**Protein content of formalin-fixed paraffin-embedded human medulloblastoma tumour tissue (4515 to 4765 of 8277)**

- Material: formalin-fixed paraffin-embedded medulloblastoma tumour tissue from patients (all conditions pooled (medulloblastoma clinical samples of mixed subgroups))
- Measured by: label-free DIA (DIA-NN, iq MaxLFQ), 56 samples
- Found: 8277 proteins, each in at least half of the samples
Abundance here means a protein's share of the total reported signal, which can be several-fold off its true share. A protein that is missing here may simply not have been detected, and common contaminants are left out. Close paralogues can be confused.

E3 ubiquitin-protein ligase makorin-2 (MKRN2): 25 ppm; SH3 and PX domain-containing protein 2A (SH3PXD2A): 25 ppm, seen in 54 of 56; PHD finger protein 10 (PHF10): 25 ppm; Calcineurin subunit B type 1 (PPP3R1): 25 ppm, seen in 50 of 56; Sphingomyelin phosphodiesterase (SMPD1): 25 ppm, seen in 55 of 56; Melanoma inhibitory activity protein 2 (MIA2): 25 ppm; Proline-rich protein PRCC (PRCC): 25 ppm; Active breakpoint cluster region-related protein (ABR): 25 ppm; Abscission/NoCut checkpoint regulator (ZFYVE19): 25 ppm, seen in 55 of 56; Glycerol kinase (GK/GK3): 25 ppm, seen in 54 of 56; Segment polarity protein dishevelled homolog DVL-1 (DVL1): 25 ppm, seen in 45 of 56; Fibulin-2 (FBLN2): 25 ppm, seen in 45 of 56; Mitochondrial dicarboxylate carrier (SLC25A10): 25 ppm, seen in 55 of 56; Lactadherin (MFGE8): 25 ppm, seen in 50 of 56; E3 ubiquitin-protein ligase UBR3 (UBR3): 25 ppm, seen in 54 of 56.
Zinc finger protein 667 (ZNF667): 25 ppm, seen in 51 of 56; Low-density lipoprotein receptor-related protein 8 (LRP8): 25 ppm, seen in 52 of 56; Splicing factor 3B subunit 4 (SF3B4): 25 ppm, seen in 40 of 56; DDRGK domain-containing protein 1 (DDRGK1): 25 ppm, seen in 40 of 56; DDB1- and CUL4-associated factor 8 (DCAF8): 24 ppm; DNA ligase 4 (LIG4): 24 ppm, seen in 54 of 56; Zinc finger protein 384 (ZNF384): 24 ppm; GRAM domain-containing protein 4 (GRAMD4): 24 ppm; Rho guanine nucleotide exchange factor 6 (ARHGEF6): 24 ppm; Poliovirus receptor (PVR): 24 ppm, seen in 50 of 56; Structural maintenance of chromosomes protein 5 (SMC5): 24 ppm; Glutamyl-tRNA(Gln) amidotransferase subunit C, mitochondrial (GATC): 24 ppm, seen in 55 of 56; Chromobox protein homolog 2 (CBX2): 24 ppm, seen in 50 of 56; Leucine-rich repeat and calponin homology domain-containing protein 2 (LRCH2): 24 ppm, seen in 52 of 56; Transcription factor IIIB 90 kDa subunit (BRF1): 24 ppm, seen in 54 of 56.
Mechanosensitive cation channel TMEM63B (TMEM63B): 24 ppm, seen in 51 of 56; Secretory carrier-associated membrane protein 2 (SCAMP2): 24 ppm; Neutrophil gelatinase-associated lipocalin (LCN2): 24 ppm, seen in 42 of 56; Nicotinamide/nicotinic acid mononucleotide adenylyltransferase 1 (NMNAT1): 24 ppm, seen in 55 of 56; Serine/threonine-protein kinase MARK1 (MARK1): 24 ppm, seen in 50 of 56; Dual E2 ubiquitin-conjugating enzyme/E3 ubiquitin-protein ligase BIRC6 (BIRC6): 24 ppm, seen in 55 of 56; RILP-like protein 1 (RILPL1): 24 ppm, seen in 52 of 56; Deoxycytidylate deaminase (DCTD): 24 ppm, seen in 51 of 56; Protein zer-1 homolog (ZER1): 24 ppm, seen in 54 of 56; Ribosyldihydronicotinamide dehydrogenase [quinone] (NQO2): 24 ppm, seen in 48 of 56; ATPase family gene 2 protein homolog B (AFG2B): 24 ppm, seen in 55 of 56; Spectrin beta chain, non-erythrocytic 4 (SPTBN4): 24 ppm, seen in 53 of 56; Phosphatidylinositol 4,5-bisphosphate 3-kinase catalytic subunit alpha isoform (PIK3CA): 24 ppm, seen in 55 of 56; DNA repair endonuclease XPF (ERCC4): 24 ppm, seen in 54 of 56; Alpha-taxilin (TXLNA): 24 ppm.
Mitochondrial import inner membrane translocase subunit Tim10 B (TIMM10B): 24 ppm, seen in 54 of 56; Methenyltetrahydrofolate synthase domain-containing protein (MTHFSD): 24 ppm, seen in 53 of 56; Probable cytosolic iron-sulfur protein assembly protein CIAO1 (CIAO1): 24 ppm; Myotubularin (MTM1): 24 ppm, seen in 55 of 56; Transcription initiation factor TFIID subunit 5 (TAF5): 24 ppm; Geranylgeranyl transferase type-1 subunit beta (PGGT1B): 24 ppm; ADP-ribosylation factor-like protein 2-binding protein (ARL2BP): 24 ppm; PRKCA-binding protein (PICK1): 24 ppm, seen in 55 of 56; Gem-associated protein 4 (GEMIN4): 24 ppm; Potassium voltage-gated channel subfamily B member 2 (KCNB2): 24 ppm, seen in 48 of 56; DDB1- and CUL4-associated factor 11 (DCAF11): 24 ppm, seen in 55 of 56; Ras-related protein Rap-2c (RAP2C): 24 ppm, seen in 55 of 56; Regulator of G-protein signaling 12 (RGS12): 24 ppm, seen in 55 of 56; Protein O-linked-mannose beta-1,2-N-acetylglucosaminyltransferase 1 (POMGNT1): 24 ppm, seen in 52 of 56; GDP-fucose protein O-fucosyltransferase 4 (FUT11): 24 ppm, seen in 55 of 56.
Protein FAM177A1 (FAM177A1): 24 ppm, seen in 52 of 56; Outer dense fiber protein 2 (ODF2): 24 ppm, seen in 55 of 56; Eukaryotic translation initiation factor 4E transporter (EIF4ENIF1): 24 ppm, seen in 55 of 56; DNA-directed RNA polymerase III subunit RPC10 (POLR3K): 24 ppm, seen in 38 of 56; Alpha-N-acetylglucosaminidase (NAGLU): 24 ppm, seen in 54 of 56; Formin-binding protein 4 (FNBP4): 24 ppm; Junctional cadherin 5-associated protein (JCAD): 24 ppm, seen in 55 of 56; Mediator of RNA polymerase II transcription subunit 16 (MED16): 24 ppm, seen in 54 of 56; Antiviral innate immune response receptor RIG-I (RIGI): 24 ppm, seen in 52 of 56; Ankycorbin (RAI14): 24 ppm, seen in 54 of 56; Glucose-fructose oxidoreductase domain-containing protein 1 (GFOD1): 24 ppm, seen in 50 of 56; PHD finger protein 3 (PHF3): 24 ppm, seen in 55 of 56; N-alpha-acetyltransferase 30 (NAA30): 24 ppm; Actin-related protein 8 (ACTR8): 24 ppm, seen in 53 of 56; Vacuolar-sorting protein SNF8 (SNF8): 24 ppm.
Trafficking protein particle complex subunit 14 (TRAPPC14): 24 ppm, seen in 52 of 56; Peroxisomal ATPase PEX1 (PEX1): 24 ppm; ATP-binding cassette sub-family B member 10, mitochondrial (ABCB10): 24 ppm, seen in 55 of 56; Protein canopy homolog 4 (CNPY4): 24 ppm; Tax1-binding protein 1 (TAX1BP1): 24 ppm, seen in 55 of 56; U5 small nuclear ribonucleoprotein TSSC4 (TSSC4): 24 ppm, seen in 55 of 56; Transmembrane protein 160 (TMEM160): 24 ppm, seen in 54 of 56; Fibronectin type III and SPRY domain-containing protein 1 (FSD1): 24 ppm, seen in 48 of 56; Lysine-specific demethylase 2A (KDM2A): 24 ppm; Elongin-A (ELOA): 24 ppm; Calcium/calmodulin-dependent protein kinase type 1 (CAMK1): 24 ppm, seen in 47 of 56; Suppressor of SWI4 1 homolog (PPAN): 24 ppm, seen in 55 of 56; Alpha-1,3-mannosyl-glycoprotein 2-beta-N-acetylglucosaminyltransferase (MGAT1): 24 ppm, seen in 54 of 56; Collagen triple helix repeat-containing protein 1 (CTHRC1): 24 ppm, seen in 49 of 56; N-acylglucosamine 2-epimerase (RENBP): 24 ppm, seen in 53 of 56.
Synaptosomal-associated protein 29 (SNAP29): 24 ppm; Kinesin-like protein KIF22 (KIF22): 24 ppm, seen in 53 of 56; DNA excision repair protein ERCC-1 (ERCC1): 24 ppm, seen in 54 of 56; Rab3 GTPase-activating protein catalytic subunit (RAB3GAP1): 24 ppm, seen in 55 of 56; Protein SCAF11 (SCAF11): 24 ppm, seen in 55 of 56; Protein odr-4 homolog (ODR4): 24 ppm, seen in 55 of 56; Thialysine N-epsilon-acetyltransferase (SAT2): 24 ppm, seen in 39 of 56; Poly(rC)-binding protein 4 (PCBP4): 24 ppm, seen in 55 of 56; Gamma-glutamylaminecyclotransferase (GGACT): 24 ppm, seen in 53 of 56; Ran-binding protein 9 (RANBP9): 24 ppm, seen in 54 of 56; GDP-fucose protein O-fucosyltransferase 1 (POFUT1): 24 ppm; Integrator complex subunit 2 (INTS2): 24 ppm; Histone deacetylase 4 (HDAC4): 24 ppm; DENN domain-containing protein 5B (DENND5B): 24 ppm, seen in 49 of 56; Alkaline phosphatase, tissue-nonspecific isozyme (ALPL): 24 ppm, seen in 54 of 56.
Dermatopontin (DPT): 24 ppm, seen in 48 of 56; Casein kinase I isoform gamma-1 (CSNK1G1): 24 ppm, seen in 34 of 56; Speckle targeted PIP5K1A-regulated poly(A) polymerase (TUT1): 24 ppm, seen in 53 of 56; Sortilin-related receptor (SORL1): 24 ppm, seen in 55 of 56; Zinc finger protein 346 (ZNF346): 24 ppm, seen in 54 of 56; Apoptosis-associated speck-like protein containing a CARD (PYCARD): 24 ppm, seen in 55 of 56; Kynurenine--oxoglutarate transaminase 1 (KYAT1): 24 ppm, seen in 53 of 56; THO complex subunit 7 (THOC7): 24 ppm; VPS10 domain-containing receptor SorCS2 (SORCS2): 24 ppm, seen in 54 of 56; Zinc finger protein 609 (ZNF609): 24 ppm; Protein O-mannosyl-transferase 1 (POMT1): 24 ppm, seen in 55 of 56; 45 kDa calcium-binding protein (SDF4): 24 ppm; Integrin alpha-5 (ITGA5): 24 ppm, seen in 54 of 56; ARL14 effector protein (ARL14EP): 24 ppm; Neuronal pentraxin-1 (NPTX1): 24 ppm, seen in 54 of 56.
Cysteine-rich PDZ-binding protein (CRIPT): 24 ppm; Peroxisomal membrane protein 11B (PEX11B): 24 ppm; Kynurenine--oxoglutarate transaminase 3 (KYAT3): 24 ppm, seen in 55 of 56; General transcription factor II-I repeat domain-containing protein 1 (GTF2IRD1): 24 ppm, seen in 52 of 56; Guanine nucleotide exchange factor DBS (MCF2L): 24 ppm, seen in 55 of 56; Matrix remodeling-associated protein 8 (MXRA8): 24 ppm, seen in 54 of 56; Phenylalanine--tRNA ligase, mitochondrial (FARS2): 24 ppm; Large ribosomal subunit protein mL50 (MRPL50): 24 ppm, seen in 53 of 56; Up-regulator of cell proliferation (URGCP): 24 ppm, seen in 53 of 56; Inhibitor of growth protein 4 (ING4): 24 ppm; Zinc finger protein 532 (ZNF532): 24 ppm; Embryonal Fyn-associated substrate (EFS): 24 ppm, seen in 53 of 56; Pre-mRNA-splicing factor 18 (PRPF18): 24 ppm, seen in 54 of 56; Cell division cycle protein 27 homolog (CDC27): 23 ppm; Zinc transporter ZIP6 (SLC39A6): 23 ppm.
Phosphatase and actin regulator 4 (PHACTR4): 23 ppm, seen in 55 of 56; Protein C-mannosyl-transferase DPY19L1 (DPY19L1): 23 ppm, seen in 50 of 56; E3 ubiquitin-protein ligase XIAP (XIAP): 23 ppm; Thymidine kinase 2, mitochondrial (TK2): 23 ppm, seen in 49 of 56; Translational activator of cytochrome c oxidase 1 (TACO1): 23 ppm; Pantothenate kinase 2, mitochondrial (PANK2): 23 ppm, seen in 42 of 56; NADPH-dependent 3-demethoxyubiquinone 3-hydroxylase, mitochondrial (COQ7): 23 ppm, seen in 55 of 56; Origin recognition complex subunit 5 (ORC5): 23 ppm, seen in 54 of 56; Iron-sulfur cluster assembly 1 homolog, mitochondrial (ISCA1): 23 ppm, seen in 38 of 56; Attractin (ATRN): 23 ppm, seen in 55 of 56; CCR4-NOT transcription complex subunit 8 (CNOT8): 23 ppm, seen in 39 of 56; Nuclear factor NF-kappa-B p105 subunit (NFKB1): 23 ppm, seen in 55 of 56; CCAAT/enhancer-binding protein zeta (CEBPZ): 23 ppm, seen in 55 of 56; Adenosine 3'-phospho 5'-phosphosulfate transporter 1 (SLC35B2): 23 ppm, seen in 55 of 56; Enhancer of polycomb homolog 2 (EPC2): 23 ppm, seen in 54 of 56.
Phosphatidylinositol-3,5-bisphosphate 3-phosphatase MTMR6 (MTMR6): 23 ppm, seen in 55 of 56; Complement component C8 alpha chain (C8A): 23 ppm, seen in 53 of 56; IgG receptor FcRn large subunit p51 (FCGRT): 23 ppm, seen in 46 of 56; Brevican core protein (BCAN): 23 ppm, seen in 41 of 56; Alpha-galactosidase A (GLA): 23 ppm, seen in 52 of 56; Trafficking protein particle complex subunit 11 (TRAPPC11): 23 ppm; Protein regulator of cytokinesis 1 (PRC1): 23 ppm, seen in 55 of 56; Inositol hexakisphosphate kinase 1 (IP6K1): 23 ppm, seen in 53 of 56; Protein MAK16 homolog (MAK16): 23 ppm; WD repeat-containing protein 76 (WDR76): 23 ppm, seen in 54 of 56; Hydroxymethylglutaryl-CoA lyase, mitochondrial (HMGCL): 23 ppm; Angiotensin-converting enzyme (ACE): 23 ppm; Bcl2-associated agonist of cell death (BAD): 23 ppm, seen in 47 of 56; Cytochrome c oxidase assembly factor 3 homolog, mitochondrial (COA3): 23 ppm; Cyclin-dependent kinase inhibitor 1B (CDKN1B): 23 ppm.
Neutral amino acid transporter A (SLC1A4): 23 ppm, seen in 55 of 56; Synaptopodin (SYNPO): 23 ppm, seen in 54 of 56; E3 ubiquitin-protein ligase TRIM4 (TRIM4): 23 ppm; Formin-2 (FMN2): 23 ppm, seen in 53 of 56; Protein-L-histidine N-pros-methyltransferase (METTL9): 23 ppm, seen in 38 of 56; Zinc finger protein 512B (ZNF512B): 23 ppm, seen in 55 of 56; Charged multivesicular body protein 4a (CHMP4A): 23 ppm; DNA replication complex GINS protein SLD5 (GINS4): 23 ppm, seen in 54 of 56; Bifunctional peptidase and (3S)-lysyl hydroxylase JMJD7 (JMJD7): 23 ppm, seen in 52 of 56; MKI67 FHA domain-interacting nucleolar phosphoprotein (NIFK): 23 ppm; Sulfhydryl oxidase 2 (QSOX2): 23 ppm, seen in 55 of 56; Protein HID1 (HID1): 23 ppm, seen in 48 of 56; BTB/POZ domain-containing protein KCTD5 (KCTD5): 23 ppm, seen in 42 of 56; Chromatin-remodeling ATPase INO80 (INO80): 23 ppm; Something about silencing protein 10 (UTP3): 23 ppm.
Small subunit processome component 20 homolog (UTP20): 23 ppm; Tubulin--tyrosine ligase (TTL): 23 ppm, seen in 55 of 56; Complement component C1q receptor (CD93): 23 ppm, seen in 49 of 56; U3 small nucleolar RNA-associated protein 14 homolog A (UTP14A): 23 ppm, seen in 55 of 56; SH3-containing GRB2-like protein 3-interacting protein 1 (SGIP1): 23 ppm, seen in 42 of 56; Tyrosine-protein phosphatase non-receptor type 9 (PTPN9): 23 ppm, seen in 55 of 56; Iron-sulfur cluster co-chaperone protein HscB (HSCB): 23 ppm; E3 ubiquitin-protein transferase MAEA (MAEA): 23 ppm; Integrator complex subunit 9 (INTS9): 23 ppm, seen in 55 of 56; Cullin-associated NEDD8-dissociated protein 2 (CAND2): 23 ppm, seen in 55 of 56; Abasic site processing protein HMCES (HMCES): 23 ppm, seen in 53 of 56; RING finger protein unkempt homolog (UNK): 23 ppm, seen in 54 of 56; Golgi-resident adenosine 3',5'-bisphosphate 3'-phosphatase (BPNT2): 23 ppm; NAD-capped RNA hydrolase NUDT12 (NUDT12): 23 ppm, seen in 55 of 56; Disks large homolog 4 (DLG4): 23 ppm, seen in 55 of 56.
2-methoxy-6-polyprenyl-1,4-benzoquinol methylase, mitochondrial (COQ5): 23 ppm; Protein OS-9 (OS9): 23 ppm; Uncharacterized protein KIAA1143 (KIAA1143): 23 ppm, seen in 55 of 56; Testis-expressed protein 30 (TEX30): 23 ppm, seen in 53 of 56; GTPase KRas (KRAS): 23 ppm, seen in 55 of 56; Ras-related protein Rab-22A (RAB22A): 23 ppm; Oxysterol-binding protein-related protein 11 (OSBPL11): 23 ppm, seen in 53 of 56; Splicing factor, suppressor of white-apricot homolog (SFSWAP): 23 ppm; Protein timeless homolog (TIMELESS): 23 ppm; Uncharacterized protein KIAA2013 (KIAA2013): 23 ppm; Archaemetzincin-2 (AMZ2): 23 ppm, seen in 49 of 56; Oligoribonuclease, mitochondrial (REXO2): 23 ppm, seen in 53 of 56; Testican-1 (SPOCK1): 23 ppm, seen in 50 of 56; Immunoglobulin lambda variable 4-69 (IGLV4-69): 23 ppm, seen in 54 of 56; Probable ATP-dependent RNA helicase DHX35 (DHX35): 23 ppm, seen in 55 of 56.
E3 SUMO-protein ligase PIAS2 (PIAS2): 23 ppm, seen in 44 of 56; NADH dehydrogenase [ubiquinone] flavoprotein 3, mitochondrial (NDUFV3): 23 ppm; Mediator of RNA polymerase II transcription subunit 15 (MED15): 23 ppm; E3 ubiquitin-protein ligase NRDP1 (RNF41): 23 ppm, seen in 53 of 56; Trinucleotide repeat-containing gene 6C protein (TNRC6C): 23 ppm, seen in 54 of 56; Cystatin-C (CST3): 23 ppm, seen in 53 of 56; Serine/threonine-protein kinase LMTK2 (LMTK2): 23 ppm, seen in 55 of 56; Ribosome production factor 1 (RPF1): 23 ppm; FERM domain-containing protein 8 (FRMD8): 23 ppm, seen in 46 of 56; Intraflagellar transport protein 74 homolog (IFT74): 23 ppm; Protein S100-A13 (S100A13): 23 ppm, seen in 55 of 56; Disintegrin and metalloproteinase domain-containing protein 17 (ADAM17): 23 ppm; Stromal interaction molecule 1 (STIM1): 23 ppm, seen in 55 of 56; mRNA-decapping enzyme 1B (DCP1B): 23 ppm, seen in 55 of 56; RAC-alpha serine/threonine-protein kinase (AKT1): 23 ppm.
TRAF family member-associated NF-kappa-B activator (TANK): 23 ppm, seen in 54 of 56; Nuclear receptor coactivator 7 (NCOA7): 23 ppm, seen in 52 of 56; Acyl-coenzyme A thioesterase 8 (ACOT8): 23 ppm, seen in 54 of 56; Syntaxin-6 (STX6): 23 ppm; Muscarinic acetylcholine receptor M3 (CHRM3): 23 ppm, seen in 40 of 56; Protein FAM107B (FAM107B): 23 ppm; Splicing factor YJU2 (YJU2): 23 ppm, seen in 54 of 56; Transmembrane protein 177 (TMEM177): 23 ppm, seen in 52 of 56; Multidrug resistance-associated protein 1 (ABCC1): 23 ppm, seen in 55 of 56; Target of rapamycin complex subunit LST8 (MLST8): 23 ppm; DNA-directed RNA polymerase III subunit RPC5 (POLR3E): 23 ppm, seen in 55 of 56; Centrosomal protein of 76 kDa (CEP76): 23 ppm, seen in 55 of 56; Disks large homolog 5 (DLG5): 23 ppm, seen in 55 of 56; BBSome complex member BBS1 (BBS1): 23 ppm, seen in 55 of 56; Vesicle-associated membrane protein 2 (VAMP2): 23 ppm, seen in 40 of 56.
M-phase phosphoprotein 6 (MPHOSPH6): 23 ppm; Ras-related C3 botulinum toxin substrate 2 (RAC2): 23 ppm, seen in 49 of 56; Dynein light chain 1, cytoplasmic (DYNLL1): 23 ppm, seen in 47 of 56; Cell division cycle protein 16 homolog (CDC16): 23 ppm; NAD(P)H dehydrogenase [quinone] 1 (NQO1): 23 ppm, seen in 49 of 56; Protocadherin-1 (PCDH1): 23 ppm, seen in 52 of 56; Proline-rich protein 12 (PRR12): 23 ppm; Nucleolar protein 4 (NOL4): 23 ppm, seen in 38 of 56; Disks large homolog 2 (DLG2): 22 ppm, seen in 49 of 56; Bridge-like lipid transfer protein family member 1 (BLTP1): 22 ppm, seen in 51 of 56; Armadillo repeat-containing protein 10 (ARMC10): 22 ppm, seen in 53 of 56.